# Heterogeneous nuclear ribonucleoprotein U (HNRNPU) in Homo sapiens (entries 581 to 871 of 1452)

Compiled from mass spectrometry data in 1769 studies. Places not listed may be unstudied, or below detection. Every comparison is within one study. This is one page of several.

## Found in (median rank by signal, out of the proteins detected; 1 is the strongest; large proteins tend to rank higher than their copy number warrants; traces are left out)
  786-O cells | no. 86 of 1600 (3 studies, 58 to 200)
  honeycomb cyst airway | no. 130 of 3500 (1 study)
  Hs 766T cells | no. 110 of 2400 (2 studies, 100 to 110)
  teratoma | no. 130 of 3400 (1 study)
  bone marrow plasma cells | no. 150 of 4900 (2 studies, 57 to 250)
  OVSAHO cells | no. 160 of 5000 (1 study)
  HGEK-16 gingival keratinocytes (Homo sapiens with Aggregatibacter aphrophilus) | no. 130 of 3300 (1 study)
  NCM460 cells | no. 81 of 1300 (1 study)
  pancreatic β-like cell spheroids | no. 110 of 2400 (1 study)
  prostate | no. 110 of 2500 (5 studies, 86 to 860)
  lung tumor | no. 150 of 4700 (5 studies, 56 to 230)
  melanoma | no. 190 of 7300 (3 studies, 160 to 220)
  exocrine pancreas | no. 170 of 5800 (2 studies, 160 to 180)
  intrahepatic cholangiocarcinoma cell lines | no. 120 of 2700 (1 study)
  urothelial tumor cells | no. 140 of 3700 (1 study)
  distal colon | no. 90 of 1600 (1 study)
  coronary artery endothelial cells | no. 140 of 3900 (4 studies, 58 to 240)
  glioblastoma | no. 140 of 3400 (8 studies, middle half 62 to 210)
  SNU-387 cells | no. 180 of 6300 (2 studies, 180 to 190)
  craniopharyngioma | no. 140 of 3600 (1 study)
  lymphoblastoid cells | no. 140 of 3600 (2 studies, 65 to 210)
  placenta barrier model | no. 200 of 7000 (1 study)
  HCC38 cells | no. 73 of 960 (1 study)
  hCMEC/D3 cells | no. 170 of 5500 (2 studies, 120 to 230)
  HGEK-16 gingival keratinocytes (Homo sapiens with Aggregatibacter actinomycetemcomitans) | no. 140 of 3300 (1 study)
  proximal colon | no. 93 of 1600 (1 study)
  SCC61 cells | no. 140 of 3300 (1 study)
  C3A cells | no. 140 of 3400 (1 study)
  SK-HEP-1 cells | no. 140 of 3600 (1 study)
  pheochromocytoma cells | no. 140 of 3600 (1 study)
  thyroid gland | no. 150 of 4000 (3 studies, 99 to 190)
  iPSC-derived retinal pigment epithelium | no. 210 of 7600 (1 study)
  bronchial epithelial cells | no. 150 of 3700 (3 studies, 64 to 200)
  pancreatic tumor epithelium | no. 140 of 3200 (1 study)
  colorectal cancer organoids | no. 170 of 4600 (4 studies, 80 to 280)
  WI-38 cells | no. 130 of 2500 (1 study)
  dental pulp stem cells | no. 170 of 4400 (1 study)
  small airway | no. 130 of 2600 (1 study)
  colon organoids | no. 150 of 3300 (3 studies, 78 to 220)
  high-grade glioma | no. 150 of 3500 (2 studies, 100 to 200)
  lung airway cells | no. 98 of 1500 (1 study)
  pancreatic tumor | no. 180 of 5100 (4 studies, 150 to 270)
  intestinal organoid monolayers (Homo sapiens with microbial community) | no. 210 of 6300 (1 study)
  naive pluripotent stem cells | no. 170 of 4300 (1 study)
  mesenchymal stem cells | no. 180 of 4800 (4 studies, 98 to 270)
  epidermis of skin equivalent | no. 160 of 3700 (1 study)
  trophoblast stem cells | no. 190 of 5200 (2 studies, 160 to 220)
  adrenal gland | no. 210 of 6300 (3 studies, 100 to 220)
  cerebellum | no. 160 of 3700 (5 studies, 94 to 1100)
  myotubes | no. 130 of 2500 (3 studies, 130 to 210)
  UPMM2 cells | no. 150 of 3000 (1 study)
  HPNE cells | no. 140 of 2600 (2 studies, 77 to 200)
  SK-OV-3 cells | no. 160 of 3400 (6 studies, 71 to 550)
  terminal ileum | no. 110 of 1500 (1 study)
  HFFF2 cells (Homo sapiens with Human betaherpesvirus 5) | no. 230 of 6800 (1 study)
  ABC-1 cells | no. 160 of 3300 (1 study)
  keratinocytes | no. 180 of 4100 (6 studies, 40 to 530)
  bronchial epithelial cells (Homo sapiens with Severe acute respiratory syndrome-related coronavirus) | no. 200 of 5400 (1 study)
  meibomian gland carcinoma cells | no. 170 of 3800 (1 study)
  head and neck squamous cell carcinoma tumor | no. 270 of 9200 (1 study)
  OMM2.5 cells | no. 160 of 3400 (1 study)
  KURAMOCHI cells | no. 200 of 5100 (1 study)
  skeletal muscle organoids | no. 85 of 920 (1 study)
  monocyte-derived dendritic cells | no. 130 of 2100 (1 study)
  paraganglioma | no. 170 of 3500 (1 study)
  gastric tumor tissue | no. 110 of 1500 (1 study)
  SUIT-2.028 cells | no. 120 of 1700 (1 study)
  QH cells | no. 170 of 3500 (1 study)
  cultured adipocytes | no. 220 of 6000 (1 study)
  endometrium | no. 180 of 4000 (1 study)
  SiHa cells | no. 110 of 1400 (1 study)
  bronchial epithelial cells (Homo sapiens with Severe acute respiratory syndrome coronavirus 2) | no. 210 of 5400 (1 study)
  OE19 cells | no. 160 of 3200 (1 study)
  embryo | no. 100 of 1200 (1 study)
  hTERT-BJ-5ta fibroblasts | no. 140 of 2300 (1 study)
  intestinal epithelial cell monolayers | no. 220 of 5500 (1 study)
  urothelial tumoroids | no. 180 of 3800 (1 study)
  SGBS preadipocytes | no. 150 of 2600 (1 study)
  prostate cancer organoids | no. 250 of 7100 (1 study)
  trophectoderm stem cells | no. 160 of 3000 (1 study)
  colon | no. 160 of 2700 (11 studies, middle half 120 to 200)
  hippocampal graft (Homo sapiens with Mus musculus) | no. 270 of 7600 (1 study)
  circulating osteoprogenitor cells | no. 160 of 2900 (1 study)
  HFFF2 cells | no. 250 of 6700 (1 study)
  bone marrow mesenchymal stromal cells | no. 210 of 4800 (2 studies, 140 to 290)
  Purkinje cells | no. 180 of 3400 (1 study)
  articular chondrocytes | no. 200 of 4000 (2 studies, 140 to 260)
  ileum | no. 190 of 3500 (1 study)
  breast lobules | no. 96 of 900 (1 study)
  esophagus | no. 170 of 2800 (6 studies, 98 to 610)
  olfactory mucosa | no. 190 of 3300 (1 study)
  podocytes | no. 170 of 2700 (2 studies, 160 to 170)
  iPSC-derived midbrain dopaminergic neurons | no. 270 of 6800 (2 studies, 200 to 340)
  blastocyst | no. 250 of 5800 (1 study)
  kidney tubules | no. 230 of 5000 (1 study)
  dermal fibroblasts | no. 240 of 5300 (10 studies, middle half 190 to 350)
  RT-112 cells | no. 170 of 2600 (2 studies, 60 to 280)
  myospheres | no. 160 of 2500 (1 study)
  metastatic tumor | no. 150 of 2100 (1 study)
  exocrine pancreas parenchyma | no. 170 of 2500 (1 study)
  colon mucosa | no. 210 of 3700 (4 studies, 160 to 260)
  BEAS-2B cells | no. 170 of 2500 (3 studies, 130 to 230)
  pancreatic ductal adenocarcinoma cells | no. 130 of 1400 (1 study)
  pancreas | no. 200 of 3600 (6 studies, 74 to 1100)
  cholangiocytes | no. 300 of 7500 (1 study)
  EBC-1 cells | no. 240 of 5000 (2 studies, 180 to 300)
  lung adenocarcinoma | no. 240 of 4800 (2 studies, 75 to 400)
  monocyte-derived macrophages | no. 210 of 3900 (10 studies, middle half 160 to 400)
  bone marrow mesenchymal progenitor cells | no. 200 of 3500 (1 study)
  iPSC-derived macrophages | no. 230 of 4500 (4 studies, 140 to 910)
  ovary | no. 210 of 3600 (2 studies, 120 to 300)
  CaOV3 cells | no. 250 of 5000 (1 study)
  myoblasts (Homo sapiens with Zika virus) | no. 200 of 3300 (1 study)
  skin fibroblasts | no. 220 of 3800 (9 studies, middle half 100 to 230)
  kidney tubulointerstitium | no. 300 of 6800 (1 study)
  skeletal muscle myotubes | no. 210 of 3400 (2 studies)
  melanoma tumor | no. 190 of 2700 (1 study)
  myoblasts | no. 190 of 2700 (2 studies, 180 to 200)
  alveolar type 2 epithelial cells | no. 180 of 2600 (1 study)
  testicular peritubular cells | no. 180 of 2600 (2 studies, 120 to 240)
  lateral ganglionic eminence | no. 100 of 770 (1 study)
  epithelium overlying fibroblastic foci | no. 190 of 2500 (1 study)
  chorionic villi | no. 130 of 1100 (2 studies, 82 to 170)
  foreskin fibroblasts | no. 200 of 3000 (3 studies, 140 to 260)
  bone marrow mesenchymal stem cells | no. 240 of 4000 (3 studies, 82 to 770)
  lung | no. 210 of 3100 (11 studies, middle half 160 to 330)
  endometrial stromal cells | no. 140 of 1300 (1 study)
  skull | no. 250 of 4200 (2 studies, 180 to 330)
  nasal mucosa | no. 190 of 2400 (2 studies, 110 to 270)
  WM989-A6-G3 cells | no. 66 of 280 (1 study)
  epidermis | no. 170 of 1900 (5 studies, 91 to 200)
  cytotrophoblast progenitor cells | no. 210 of 2900 (1 study)
  cardiac fibroblasts | no. 220 of 3200 (2 studies, 150 to 300)
  blood neutrophils | no. 230 of 3500 (10 studies, middle half 190 to 320)
  bone marrow-derived mesenchymal stromal cells | no. 100 of 650 (1 study)
  sonicate fluid | no. 210 of 2700 (1 study)
  olfactory neuroepithelial cells | no. 220 of 2900 (1 study)
  white blood cells | no. 190 of 2100 (2 studies)
  gingiva | no. 150 of 1400 (1 study)
  colon goblet cells | no. 340 of 6800 (1 study)
  MSTO-211H spheroids | no. 78 of 360 (1 study)
  breast | no. 200 of 2300 (6 studies, 90 to 510)
  liver spheroids | no. 250 of 3700 (2 studies, 180 to 320)
  pancreatic stellate cells | no. 210 of 2600 (2 studies, 74 to 350)
  NCH82 cells | no. 210 of 2600 (1 study)
  endometrial organoids | no. 140 of 1100 (1 study)
  LN-229 cells | no. 190 of 2000 (2 studies, 55 to 320)
  thyroid | no. 190 of 1900 (3 studies, 110 to 380)
  anterior lens capsule | no. 320 of 5500 (1 study)
  medial ganglionic eminence | no. 120 of 760 (1 study)
  maternal-fetal contact region | no. 150 of 1200 (1 study)
  aortic smooth muscle cells | no. 320 of 5300 (1 study)
  lung alveoli | no. 180 of 1700 (1 study)
  Huh7 cells (Homo sapiens with Dengue virus) | no. 190 of 1800 (1 study)
  small intestine epithelium | no. 130 of 890 (1 study)
  entorhinal cortex | no. 310 of 4800 (1 study)
  thoracic aorta | no. 370 of 6800 (1 study)
  tubulointerstitium | no. 160 of 1300 (1 study)
  HCA2 fibroblasts | no. 200 of 2000 (1 study)
  MDA-MB-436 cells | no. 180 of 1600 (1 study)
  iris | no. 240 of 2800 (1 study)
  microglia | no. 390 of 7200 (1 study)
  glomeruli | no. 160 of 1200 (4 studies, 130 to 170)
  vertebral bone marrow | no. 130 of 760 (1 study)
  fibroblastic foci | no. 220 of 2000 (2 studies, 180 to 250)
  dorsal subventricular zone | no. 140 of 770 (1 study)
  lung microvascular endothelial cells | no. 330 of 4600 (1 study)
  olfactory bulb | no. 270 of 3000 (2 studies, 250 to 290)
  bile duct | no. 260 of 2800 (2 studies, 160 to 360)
  hepatic progenitor cells | no. 290 of 3400 (1 study)
  upper respiratory tract swabs (Homo sapiens with Severe acute respiratory syndrome coronavirus 2) | no. 170 of 1200 (1 study)
  Tig120 fibroblasts | no. 290 of 3500 (1 study)
  striatum | no. 150 of 840 (1 study)
  adipose tissue mast cells | no. 280 of 3000 (1 study)
  meningioma | no. 160 of 1100 (3 studies, 120 to 230)
  gastric tumor stroma | no. 200 of 1500 (1 study)
  CA1 region of hippocampus | no. 370 of 5300 (1 study)
  colon submucosa/wall | no. 280 of 3000 (1 study)
  skin mast cells | no. 280 of 2900 (1 study)
  liver microtissues | no. 190 of 1300 (1 study)
  right atrium | no. 380 of 5200 (2 studies, 320 to 440)
  neutrophils | no. 280 of 2900 (5 studies, 160 to 510)
  tonsil | no. 310 of 3600 (2 studies, 96 to 530)
  mammary xenograft tumor (Homo sapiens with Mus musculus) | no. 480 of 8100 (1 study)
  skin | no. 240 of 2000 (15 studies, middle half 190 to 250)
  liver | no. 360 of 4700 (21 studies, middle half 280 to 440)
  jejunal enteroids | no. 430 of 6700 (1 study)
  esophageal epithelium | no. 270 of 2500 (1 study)
  coronary artery smooth muscle cells | no. 320 of 3600 (2 studies, 260 to 380)
  PANC-1 and stellate cell co-culture | no. 250 of 2200 (1 study)
  kidney stone | no. 110 of 400 (1 study)
  cerebellar white matter | no. 160 of 890 (1 study)
  ileal surface epithelium | no. 180 of 1100 (1 study)
  3D intestinal model | no. 180 of 1100 (1 study)
  middle temporal gyrus | no. 320 of 3200 (1 study)
  premotor cortex | no. 340 of 3700 (1 study)
  glomerulus | no. 230 of 1600 (6 studies, 150 to 550)
  3D intestinal model (Homo sapiens with Entamoeba histolytica) | no. 200 of 1200 (1 study)
  jejunal enterocytes | no. 460 of 6200 (1 study)
  kidney | no. 290 of 2500 (9 studies, middle half 220 to 380)
  sensorimotor cortex | no. 330 of 3200 (1 study)
  menstrual blood-derived mesenchymal stem cells | no. 210 of 1300 (1 study)
  LX-2 cells | no. 500 of 7300 (2 studies, 340 to 670)
  alveoli | no. 220 of 1400 (1 study)
  vertebral bone | no. 110 of 360 (1 study)
  perirhinal cortex | no. 420 of 4900 (1 study)
  HMEC-1 cells | no. 350 of 3300 (1 study)
  Huh7 cells (Homo sapiens with Zika virus) | no. 260 of 1800 (1 study)
  hippocampus | no. 390 of 4100 (4 studies, 330 to 810)
  HFF cells infected with parasites (Toxoplasma gondii with Homo sapiens) | no. 390 of 4000 (1 study)
  mature scar | no. 230 of 1400 (1 study)
  skin organoid epidermis | no. 540 of 7100 (1 study)
  brown adipocytes | no. 350 of 3100 (1 study)
  inner foreskin | no. 160 of 580 (1 study)
  jejunal mucosa | no. 520 of 6400 (1 study)
  outer foreskin | no. 160 of 600 (1 study)
  trigeminal ganglion | no. 320 of 2300 (1 study)
  left atrium | no. 490 of 5300 (1 study)
  pancreatic tumor stroma | no. 300 of 1900 (1 study)
  3D bone model | no. 390 of 3300 (1 study)
  hepatocyte-like cells | no. 390 of 3300 (1 study)
  mammary gland | no. 210 of 950 (1 study)
  tumor interstitial fluid | no. 260 of 1400 (2 studies, 150 to 370)
  primary hepatocytes | no. 490 of 4900 (3 studies, 440 to 640)
  articular cartilage | no. 430 of 3800 (2 studies, 310 to 560)
  dermis | no. 330 of 2300 (3 studies, 180 to 440)
  hepatocyte spheroids | no. 400 of 3200 (3 studies, 310 to 510)
  macrophages | no. 430 of 3600 (2 studies, 260 to 600)
  HFE145 cells | no. 350 of 2400 (1 study)
  temporal cortex | no. 490 of 4800 (2 studies, 490 to 500)
  MDA-MB-415 cells | no. 450 of 4000 (1 study)
  duodenum | no. 260 of 1300 (2 studies, 220 to 300)
  brain | no. 480 of 4500 (4 studies, 180 to 780)
  dermal interstitial fluid | no. 260 of 1300 (1 study)
  mitral valve | no. 390 of 3000 (1 study)
  spinal cord | no. 210 of 820 (1 study)
  synovial fibroblasts | no. 470 of 4100 (2 studies, 230 to 720)
  SNU-475 cells | no. 240 of 1000 (1 study)
  MKN45 cells | no. 370 of 2400 (1 study)
  subplate | no. 220 of 830 (1 study)
  cerebral cortex | no. 510 of 4600 (6 studies, 110 to 590)
  leukocytes | no. 230 of 880 (1 study)
  BJ fibroblasts | no. 390 of 2500 (1 study)
  dental pulp | no. 230 of 870 (1 study)
  right atrial appendage | no. 500 of 3900 (1 study)
  placenta | no. 320 of 1600 (3 studies, 180 to 640)
  Huh7 cells (Homo sapiens with Poliovirus) | no. 340 of 1800 (1 study)
  NUGC-4 cells | no. 390 of 2300 (1 study)
  uterine fluid | no. 400 of 2400 (1 study)
  visceral adipose tissue | no. 390 of 2300 (3 studies, 370 to 410)
  OSU-CLL cells | no. 240 of 840 (1 study)
  HCC1937 cells | no. 540 of 4100 (1 study)
  hepatocytes | no. 500 of 3500 (7 studies, 300 to 860)
  vestibular schwannoma | no. 200 of 530 (1 study)
  IMR-90 cells | no. 750 of 7500 (1 study)
  pancreatic stroma | no. 390 of 2000 (1 study)
  femoral artery | no. 530 of 3600 (1 study)
  adipocytes | no. 540 of 3700 (2 studies, 280 to 800)
  skin dermal-epidermal junction | no. 270 of 920 (1 study)
  neural retina | no. 250 of 810 (1 study)
  subcutaneous adipose tissue | no. 500 of 3100 (4 studies, 380 to 850)
  amnion | no. 420 of 2100 (1 study)
  intestine | no. 440 of 2400 (2 studies, 320 to 560)
  arterial media | no. 240 of 670 (1 study)
  jaw bone | no. 120 of 190 (1 study)
  muscle-tendon tissue | no. 500 of 3000 (1 study)
  gingival crevicular fluid (Homo sapiens with microbial community) | no. 460 of 2500 (1 study)
  cerebral arteries | no. 190 of 430 (1 study)
  heart left ventricle | no. 520 of 3100 (5 studies, 430 to 860)
  left ventricle | no. 660 of 5000 (5 studies, 470 to 810)
  abdominal aorta | no. 230 of 600 (1 study)
  motor cortex | no. 530 of 3000 (1 study)
  lymph node perfusate | no. 370 of 1500 (1 study)
  adrenal medulla | no. 480 of 2400 (1 study)
  HCT-15 cells | no. 750 of 5900 (2 studies, 99 to 1400)
  carotid atherosclerotic plaque | no. 540 of 3000 (2 studies, 540 to 550)
  cartilage | no. 250 of 620 (1 study)
  white matter | no. 440 of 2000 (6 studies, 170 to 530)
  brain capillary | no. 200 of 390 (1 study)
  dorsolateral prefrontal cortex | no. 550 of 2800 (1 study)
  left atrial appendage | no. 480 of 2200 (1 study)
  occipital cortex | no. 640 of 3800 (1 study)
  brainstem | no. 680 of 4000 (1 study)
  cortex-derived Silk-Ovarioids | no. 260 of 580 (1 study)
  thrombus | no. 450 of 1800 (2 studies, 320 to 590)
  infrarenal aorta | no. 520 of 2300 (1 study)
  prefrontal cortex | no. 440 of 1600 (3 studies, 260 to 810)
  HepaRG cells | no. 530 of 2200 (3 studies, 93 to 580)
  medulla-derived Silk-Ovarioids | no. 270 of 580 (1 study)
  skeletal muscle fibers | no. 500 of 2000 (6 studies, 370 to 1300)
  frontal cortex | no. 670 of 3500 (6 studies, 330 to 1700)